# SCO7299, Stress-inducible protein in Streptomyces coelicolor

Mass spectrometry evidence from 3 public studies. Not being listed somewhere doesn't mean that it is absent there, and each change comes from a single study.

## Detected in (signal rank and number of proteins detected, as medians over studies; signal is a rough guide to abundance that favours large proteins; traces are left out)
• cultured cells | rank 1200 of 1800 (1 study)

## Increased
• atrA overexpression vs empty vector, both in scbA deletion strain, 27 h, in Streptomyces coelicolor A3(2) scbA deletion strains grown on solid 79NG medium: 2.7-fold (n=3)

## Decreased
• strain 8H1B vs wild type, in Streptomyces coelicolor colonies grown on SFM agar: quantified only in Wild type (n=3)
• strain 9H1B vs wild type, in Streptomyces coelicolor colonies grown on SFM agar: quantified only in Wild type (n=3)